Proteins co-purifying with GFP-tagged wild-type XPA from UV-C-irradiated human cells

XPA is a scaffold protein of nucleotide excision repair, the pathway that removes UV-induced DNA lesions, and it helps assemble the repair complexes that form on damaged DNA. Human cells expressing doxycycline-induced GFP-tagged wild-type XPA were exposed to 20 J/m2 UV-C and left to recover for 1 hour. GFP-Trap pull-downs were then compared with pull-downs from cells expressing GFP alone under the same treatment, so that proteins enriched with the XPA bait point to its binding partners.

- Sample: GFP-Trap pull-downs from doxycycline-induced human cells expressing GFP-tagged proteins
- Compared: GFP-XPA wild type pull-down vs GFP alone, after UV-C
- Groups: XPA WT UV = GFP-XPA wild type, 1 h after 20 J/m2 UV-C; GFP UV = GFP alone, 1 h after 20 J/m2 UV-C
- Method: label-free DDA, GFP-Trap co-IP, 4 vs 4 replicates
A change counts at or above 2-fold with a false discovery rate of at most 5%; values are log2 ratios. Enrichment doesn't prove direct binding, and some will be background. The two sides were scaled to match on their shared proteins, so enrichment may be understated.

Of 732 proteins compared, 7 were enriched.

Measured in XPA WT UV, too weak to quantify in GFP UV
XPA: 4/4 replicates; ERCC3: 4/4 replicates; GTF2H4: 4/4 replicates; ERCC2: 4/4 replicates; CETN2: 4/4 replicates; GTF2H1: 4/4 replicates; CTCF: 4/4 replicates.

Several core subunits of the transcription and repair factor TFIIH (XPB/ERCC3, XPD/ERCC2, p62/GTF2H1 and p52/GTF2H4) were found only with the XPA bait, in line with XPA's known direct contact with TFIIH during repair. Centrin-2, a partner of XPC in the lesion-recognition complex, also co-purified, as did CTCF.